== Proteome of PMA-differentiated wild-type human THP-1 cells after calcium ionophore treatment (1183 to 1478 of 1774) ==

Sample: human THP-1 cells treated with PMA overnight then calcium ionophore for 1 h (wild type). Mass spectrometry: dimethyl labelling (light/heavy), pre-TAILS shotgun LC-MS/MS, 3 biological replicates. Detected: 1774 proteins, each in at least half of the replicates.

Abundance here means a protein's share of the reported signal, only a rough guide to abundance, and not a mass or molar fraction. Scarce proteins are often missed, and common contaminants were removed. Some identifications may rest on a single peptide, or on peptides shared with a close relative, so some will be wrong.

symbol,protein,amount (ppm),seen_in
PURB,Transcriptional regulator protein Pur-beta,55,3/3
GGT1/GGT2P/GGT3P,Glutathione hydrolase 1 proenzyme,55,3/3
TIPRL,TIP41-like protein,55,2/3
MRPS18A,Large ribosomal subunit protein mL66,55,3/3
ECHS1,"Enoyl-CoA hydratase, mitochondrial",55,3/3
ASF1A,Histone chaperone ASF1A,55,3/3
ABCF2,ATP-binding cassette sub-family F member 2,55,3/3
VPS25,Vacuolar protein-sorting-associated protein 25,55,3/3
TAOK3/TAOK1,Serine/threonine-protein kinase TAO3,55,3/3
C1QBP,"Complement component 1 Q subcomponent-binding protein, mitochondrial",55,3/3
CCDC12,Coiled-coil domain-containing protein 12,55,3/3
ATP6AP1,V-type proton ATPase subunit S1,55,3/3
RBM26,RNA-binding protein 26,55,3/3
PAIP1,Polyadenylate-binding protein-interacting protein 1,55,3/3
SEC63,Translocation protein SEC63 homolog,55,3/3
COA3,"Cytochrome c oxidase assembly factor 3 homolog, mitochondrial",54,2/3
LSM8,U6 snRNA-associated Sm-like protein LSm8,54,3/3
HSD17B10,3-hydroxyacyl-CoA dehydrogenase type-2,54,3/3
RGS10,Regulator of G-protein signaling 10,54,3/3
TOR4A,Torsin-4A,54,3/3
HNRNPUL1,Heterogeneous nuclear ribonucleoprotein U-like protein 1,54,3/3
CHTOP,Chromatin target of PRMT1 protein,54,2/3
GATAD2B,Transcriptional repressor p66-beta,53,3/3
GRIPAP1,GRIP1-associated protein 1,53,3/3
PWP2,Periodic tryptophan protein 2 homolog,53,3/3
DCTN1,Dynactin subunit 1,53,3/3
TMOD3,Tropomodulin-3,53,3/3
NOL6,Nucleolar protein 6,53,2/3
SRPRB,Signal recognition particle receptor subunit beta,53,3/3
ZFR,Zinc finger RNA-binding protein,53,3/3
RRP1,Ribosomal RNA processing protein 1 homolog A,53,3/3
NUDCD2,NudC domain-containing protein 2,52,3/3
CARD9,Caspase recruitment domain-containing protein 9,52,3/3
TTLL12,Tubulin--tyrosine ligase-like protein 12,52,3/3
TCERG1,Transcription elongation regulator 1,52,3/3
PHPT1,14 kDa phosphohistidine phosphatase,52,3/3
CDK5,Cyclin-dependent kinase 5,52,3/3
TTC3,E3 ubiquitin-protein ligase TTC3,52,3/3
HMBS,Porphobilinogen deaminase,52,3/3
MGST3,"Glutathione S-transferase 3, mitochondrial",51,2/3
ACSL1,Long-chain-fatty-acid--CoA ligase 1,51,2/3
RPS10-NUDT3,Small ribosomal subunit protein eS10,51,3/3
PSMB7,Proteasome subunit beta type-7,51,3/3
YTHDF2/YTHDF1/YTHDF3,YTH domain-containing family protein 2,51,3/3
UBE2E3/UBE2E2,Ubiquitin-conjugating enzyme E2 E3,51,2/3
VTA1,Vacuolar protein sorting-associated protein VTA1 homolog,51,3/3
THBS1,Thrombospondin-1,51,3/3
GRPEL1,"GrpE protein homolog 1, mitochondrial",51,3/3
BYSL,Bystin,51,3/3
ZC3H11A/ZC3H11B,Zinc finger CCCH domain-containing protein 11A,50,3/3
CTSZ,Cathepsin Z,50,2/3
DARS2,"Aspartate--tRNA ligase, mitochondrial",50,3/3
GOSR1,Golgi SNAP receptor complex member 1,50,2/3
ARL1,ADP-ribosylation factor-like protein 1,50,3/3
NSFL1C,NSFL1 cofactor p47,50,3/3
PPA2,"Inorganic pyrophosphatase 2, mitochondrial",50,2/3
RENBP,N-acylglucosamine 2-epimerase,50,3/3
GSDMD,Gasdermin-D,50,2/3
DDX24,ATP-dependent RNA helicase DDX24,50,3/3
HLA-C,"HLA class I histocompatibility antigen, C alpha chain",50,3/3
KCNAB2,Voltage-gated potassium channel subunit beta-2,50,2/3
MOGS,Mannosyl-oligosaccharide glucosidase,50,2/3
BABAM2,BRISC and BRCA1-A complex member 2,50,3/3
GTF2F1,General transcription factor IIF subunit 1,50,2/3
LIMS1/LIMS3,LIM and senescent cell antigen-like-containing domain protein 1,49,2/3
ETHE1,"Persulfide dioxygenase ETHE1, mitochondrial",49,3/3
PSMA4,Proteasome subunit alpha type-4,49,3/3
GNL3,Guanine nucleotide-binding protein-like 3,49,3/3
NPEPPS,Puromycin-sensitive aminopeptidase,49,2/3
AGPAT5,1-acyl-sn-glycerol-3-phosphate acyltransferase epsilon,49,3/3
G3BP2,Ras GTPase-activating protein-binding protein 2,49,3/3
TRIM21,E3 ubiquitin-protein ligase TRIM21,49,3/3
CPT1A,"Carnitine O-palmitoyltransferase 1, liver isoform",49,3/3
FAH,Fumarylacetoacetase,48,3/3
NOMO2/NOMO3/NOMO1,BOS complex subunit NOMO2,48,3/3
UCHL5,Ubiquitin carboxyl-terminal hydrolase isozyme L5,48,3/3
DHX38,Pre-mRNA-splicing factor ATP-dependent RNA helicase PRP16,48,2/3
DNAJC1,DnaJ homolog subfamily C member 1,48,2/3
ANXA11,Annexin A11,48,2/3
SLC3A2,Amino acid transporter heavy chain SLC3A2,48,3/3
LUC7L3,Luc7-like protein 3,48,2/3
PUM1,Pumilio homolog 1,48,3/3
SAFB2,Scaffold attachment factor B2,48,2/3
TP53BP2,Apoptosis-stimulating of p53 protein 2,48,3/3
LTA4H,Leukotriene A-4 hydrolase,48,2/3
DIABLO,Diablo IAP-binding mitochondrial protein,48,3/3
EIF4H,Eukaryotic translation initiation factor 4H,48,3/3
PSME2,Proteasome activator complex subunit 2,48,3/3
MIX23,Protein MIX23,48,3/3
PPP2R5D,Serine/threonine-protein phosphatase 2A 56 kDa regulatory subunit delta isoform,48,3/3
RPS23,Small ribosomal subunit protein uS12,47,3/3
BCAS2,Pre-mRNA-splicing factor SPF27,47,2/3
DRAP1,DR1 associated protein 1,47,3/3
EIF6,Eukaryotic translation initiation factor 6,47,3/3
CRKL,Crk-like protein,47,3/3
RPS5,Small ribosomal subunit protein uS7,47,3/3
MAPK1,Mitogen-activated protein kinase 1,47,3/3
ARHGEF6,Rho guanine nucleotide exchange factor 6,47,3/3
RAB5C,Ras-related protein Rab-5C,46,2/3
CAB39,Calcium-binding protein 39,46,3/3
CREB1,Cyclic AMP-responsive element-binding protein 1,46,2/3
ASPH,Aspartyl/asparaginyl beta-hydroxylase,46,3/3
ARF5,ADP-ribosylation factor 5,46,3/3
SPR,Sepiapterin reductase,46,3/3
NOC2L,Nucleolar complex protein 2 homolog,46,3/3
APIP,Methylthioribulose-1-phosphate dehydratase,46,3/3
CBS,Cystathionine beta-synthase,46,3/3
UPF3B,Regulator of nonsense transcripts 3B,45,3/3
UNC45A,Protein unc-45 homolog A,45,3/3
ACTR1B,Beta-centractin,45,3/3
BRK1,Protein BRICK1,45,3/3
ADRM1,Proteasomal ubiquitin receptor ADRM1,45,3/3
ALDH18A1,Delta-1-pyrroline-5-carboxylate synthase,45,3/3
HOXB3,Homeobox protein Hox-B3,45,3/3
SYNE1,Nesprin-1,45,3/3
WAS,Actin nucleation-promoting factor WAS,44,3/3
TSNAX,Translin-associated protein X,44,3/3
SATB2,DNA-binding protein SATB2,44,3/3
GSTM1/GSTM4,Glutathione S-transferase Mu 1,44,3/3
BAX,Apoptosis regulator BAX,44,3/3
HSD17B11,Estradiol 17-beta-dehydrogenase 11,44,3/3
LARP4B,La-related protein 4B,44,3/3
GMIP,GEM-interacting protein,44,3/3
ERO1A,ERO1-like protein alpha,44,3/3
RBM42,RNA-binding protein 42,44,3/3
PRKACB,cAMP-dependent protein kinase catalytic subunit beta,44,3/3
SEC16A,Protein transport protein Sec16A,44,2/3
KIF2A,Kinesin-like protein KIF2A,44,3/3
SRPRA,Signal recognition particle receptor subunit alpha,44,3/3
NCBP2,Nuclear cap-binding protein subunit 2,44,2/3
CZIB,CXXC motif containing zinc binding protein,43,3/3
PIK3CD,"Phosphatidylinositol 4,5-bisphosphate 3-kinase catalytic subunit delta isoform",43,3/3
OPA1,"Dynamin-like GTPase OPA1, mitochondrial",43,3/3
NUP85,Nuclear pore complex protein Nup85,43,2/3
CLPTM1,Putative lipid scramblase CLPTM1,43,3/3
ACO1,Cytoplasmic aconitate hydratase,43,3/3
SNX6,Sorting nexin-6,43,2/3
RPL28,Large ribosomal subunit protein eL28,43,2/3
RALB/RALA,Ras-related protein Ral-B,43,3/3
NME3,Nucleoside diphosphate kinase 3,42,3/3
SH3GL1/SH3GL2,Endophilin-A2,42,3/3
NFYC,Nuclear transcription factor Y subunit gamma,42,3/3
MCFD2,Multiple coagulation factor deficiency protein 2,42,3/3
TTYH3,Protein tweety homolog 3,42,3/3
RAP1GDS1,Rap1 GTPase-GDP dissociation stimulator 1,41,3/3
HOMER3,Homer protein homolog 3,41,3/3
PRMT5,Protein arginine N-methyltransferase 5,41,2/3
NUP214,Nuclear pore complex protein Nup214,41,3/3
P3H1,Prolyl 3-hydroxylase 1,41,3/3
RAB14,Ras-related protein Rab-14,41,3/3
UBE2E1,Ubiquitin-conjugating enzyme E2 E1,41,2/3
MRPL48,Large ribosomal subunit protein mL48,41,3/3
TM9SF3,Transmembrane 9 superfamily member 3,41,3/3
EIF1B,Eukaryotic translation initiation factor 1b,40,2/3
MYO18A,Unconventional myosin-XVIIIa,40,3/3
GOLPH3,Golgi phosphoprotein 3,40,3/3
CDK11B/CDK11A,Cyclin-dependent kinase 11B,40,3/3
CSTF2,Cleavage stimulation factor subunit 2,40,3/3
INPPL1,"Phosphatidylinositol 3,4,5-trisphosphate 5-phosphatase 2",40,3/3
HDAC6,Protein deacetylase HDAC6,40,3/3
ADGRE5/ADGRE2,Adhesion G protein-coupled receptor E5,39,3/3
HNMT,Histamine N-methyltransferase,39,2/3
OSTC,Oligosaccharyltransferase complex subunit OSTC,39,3/3
CKAP5,Cytoskeleton-associated protein 5,39,3/3
LRRC8C,Volume-regulated anion channel subunit LRRC8C,39,3/3
PSAT1,Phosphoserine aminotransferase,39,3/3
PPP1CB,Serine/threonine-protein phosphatase PP1-beta catalytic subunit,39,3/3
CYBB/NOX1,NADPH oxidase 2,39,2/3
SLC43A3,Equilibrative nucleobase transporter 1,39,3/3
MRPL37,Large ribosomal subunit protein mL37,39,3/3
PSMA3,Proteasome subunit alpha type-3,39,3/3
RPS29,Small ribosomal subunit protein uS14,39,2/3
VPS4B,Vacuolar protein sorting-associated protein 4B,39,2/3
BAG2,BAG family molecular chaperone regulator 2,39,2/3
TM9SF2,Transmembrane 9 superfamily member 2,39,3/3
NAE1,NEDD8-activating enzyme E1 regulatory subunit,39,3/3
DUSP3,Dual specificity protein phosphatase 3,39,3/3
CPSF2,Cleavage and polyadenylation specificity factor subunit 2,38,3/3
NDUFA2,NADH dehydrogenase [ubiquinone] 1 alpha subcomplex subunit 2,38,3/3
MSH2,DNA mismatch repair protein Msh2,38,3/3
STX4,Syntaxin-4,38,3/3
WDR82,WD repeat-containing protein 82,38,3/3
BAG6,Large proline-rich protein BAG6,38,3/3
ACSL3,Fatty acid CoA ligase Acsl3,38,3/3
ABCF3,ATP-binding cassette sub-family F member 3,38,2/3
MRPL11,Large ribosomal subunit protein uL11m,37,3/3
H1-0,Histone H1.0,37,2/3
SCFD1,Sec1 family domain-containing protein 1,37,2/3
USP8,Ubiquitin carboxyl-terminal hydrolase 8,37,3/3
LYST,Lysosomal-trafficking regulator,37,3/3
TIMM8B,Mitochondrial import inner membrane translocase subunit Tim8 B,37,2/3
ASXL3,Putative Polycomb group protein ASXL3,37,2/3
LGALS3,Galectin-3,37,2/3
SBNO2/SBNO1,Protein strawberry notch homolog 2,37,2/3
RING1/RNF2,E3 ubiquitin-protein ligase RING1,36,3/3
HUWE1,E3 ubiquitin-protein ligase HUWE1,36,3/3
TP53BP1,TP53-binding protein 1,36,3/3
BRI3BP/ARHGEF17,BRI3-binding protein,36,2/3
TTN,Titin,36,3/3
METAP1,Methionine aminopeptidase 1,36,2/3
PNPT1,"Polyribonucleotide nucleotidyltransferase 1, mitochondrial",36,3/3
MOB1A,MOB kinase activator 1A,36,3/3
PMVK,Phosphomevalonate kinase,36,2/3
DCXR,L-xylulose reductase,36,3/3
TNS3,Tensin-3,36,3/3
A0A1P0AYU5,,36,3/3
RRP12,RRP12-like protein,36,3/3
ZC3H14,Zinc finger CCCH domain-containing protein 14,36,3/3
CRABP1,Cellular retinoic acid-binding protein 1,36,3/3
PGRMC2,Membrane-associated progesterone receptor component 2,36,2/3
LTV1,Protein LTV1 homolog,36,3/3
DDX6,Probable ATP-dependent RNA helicase DDX6,36,2/3
AK1,Adenylate kinase isoenzyme 1,35,2/3
HGS,Hepatocyte growth factor-regulated tyrosine kinase substrate,35,3/3
SRGN,Serglycin,35,3/3
QPRT,Nicotinate-nucleotide pyrophosphorylase [carboxylating],35,3/3
ELMO2,Engulfment and cell motility protein 2,35,2/3
PEX11B,Peroxisomal membrane protein 11B,35,2/3
RPL29,Large ribosomal subunit protein eL29,35,3/3
POP1,Ribonucleases P/MRP protein subunit POP1,35,3/3
ABHD16A,Phosphatidylserine lipase ABHD16A,35,3/3
SDHA,"Succinate dehydrogenase [ubiquinone] flavoprotein subunit, mitochondrial",35,2/3
LNPK,Endoplasmic reticulum junction formation protein lunapark,35,3/3
TACC3,Transforming acidic coiled-coil-containing protein 3,35,3/3
DNAJC13,DnaJ homolog subfamily C member 13,35,2/3
MRPL42,Large ribosomal subunit protein mL42,35,3/3
SEPHS1,"Selenide, water dikinase 1",35,3/3
TES,Testin,35,3/3
IDI1,Isopentenyl-diphosphate Delta-isomerase 1,35,2/3
SRA1,Steroid receptor RNA activator 1,34,3/3
IL4I1,L-amino-acid oxidase,34,3/3
PSMA5,Proteasome subunit alpha type-5,34,3/3
ZNRD2,Protein ZNRD2,34,3/3
TAOK2,Serine/threonine-protein kinase TAO2,34,2/3
ATP6V1H,V-type proton ATPase subunit H,34,2/3
TRMT10C,tRNA methyltransferase 10 homolog C,34,2/3
UBR7,Putative E3 ubiquitin-protein ligase UBR7,34,3/3
ELOVL5,Very long chain fatty acid elongase 5,34,3/3
GPD2,"Glycerol-3-phosphate dehydrogenase, mitochondrial",34,2/3
FRMD7,FERM domain-containing protein 7,34,2/3
SPCS3,Signal peptidase complex subunit 3,34,2/3
HPCA/HPCAL1,Neuron-specific calcium-binding protein hippocalcin,34,3/3
MAP2K2,Dual specificity mitogen-activated protein kinase kinase 2,34,3/3
TTC1,Tetratricopeptide repeat protein 1,33,2/3
NDUFB4,NADH dehydrogenase [ubiquinone] 1 beta subcomplex subunit 4,33,3/3
GATM,"Glycine amidinotransferase, mitochondrial",33,3/3
EIF2S3B/EIF2S3,Eukaryotic translation initiation factor 2 subunit 3B,33,2/3
CAPNS1,Calpain small subunit 1,33,2/3
POLR2B,DNA-directed RNA polymerase II subunit RPB2,33,2/3
SNAP23,Synaptosomal-associated protein 23,33,2/3
SARS2,"Serine--tRNA ligase, mitochondrial",33,2/3
XPO7,Exportin-7,33,2/3
LETM1,Mitochondrial proton/calcium exchanger protein,33,2/3
CDK1,Cyclin-dependent kinase 1,32,3/3
SDF4,45 kDa calcium-binding protein,32,2/3
OSBPL8,Oxysterol-binding protein-related protein 8,32,3/3
SSR1,Translocon-associated protein subunit alpha,32,2/3
APMAP,Adipocyte plasma membrane-associated protein,32,3/3
RAB8B,Ras-related protein Rab-8B,32,3/3
UBA7,Ubiquitin-like modifier-activating enzyme 7,32,3/3
ASAH1,Acid ceramidase,32,2/3
POLD1,DNA polymerase delta catalytic subunit,32,3/3
MAPK14,Mitogen-activated protein kinase 14,32,3/3
DDX27,Probable ATP-dependent RNA helicase DDX27,32,3/3
SDC2,Syndecan-2,31,3/3
HVCN1,Voltage-gated hydrogen channel 1,31,3/3
ALAD,Delta-aminolevulinic acid dehydratase,31,3/3
TST,Thiosulfate sulfurtransferase,31,2/3
MTSS1,Protein MTSS 1,31,2/3
DNAJC2,DnaJ homolog subfamily C member 2,31,2/3
SF3B6,Splicing factor 3B subunit 6,31,3/3
IMPDH1,Inosine-5'-monophosphate dehydrogenase 1,31,3/3
WDR3,WD repeat-containing protein 3,31,3/3
PQBP1,Polyglutamine-binding protein 1,31,2/3
DNPEP,Aspartyl aminopeptidase,31,3/3
SUPT4H1,Transcription elongation factor SPT4,31,2/3
USP7,Ubiquitin carboxyl-terminal hydrolase 7,31,2/3
NUP133,Nuclear pore complex protein Nup133,31,3/3
PLXNB2,Plexin-B2,31,2/3
NUP160,Nuclear pore complex protein Nup160,30,3/3
WDFY1,WD repeat and FYVE domain-containing protein 1,30,3/3
RPS28,Small ribosomal subunit protein eS28,30,3/3
METAP2,Methionine aminopeptidase 2,30,2/3
FAF2,FAS-associated factor 2,30,2/3
BLVRA,Biliverdin reductase A,30,3/3
IRF8,Interferon regulatory factor 8,30,3/3
IGBP1,Immunoglobulin-binding protein 1,30,3/3
GTF2F2,General transcription factor IIF subunit 2,30,2/3
SF3B5,Splicing factor 3B subunit 5,30,2/3
PICALM,Phosphatidylinositol-binding clathrin assembly protein,30,2/3
IFI35,Interferon-induced 35 kDa protein,30,3/3
MYO9B/MYO9A,Unconventional myosin-IXb,30,3/3
ADNP,Activity-dependent neuroprotector homeobox protein,30,3/3
PRPF6,Pre-mRNA-processing factor 6,30,2/3
RBM28,RNA-binding protein 28,30,3/3
CEP170/CEP170P1,Centrosomal protein of 170 kDa,30,3/3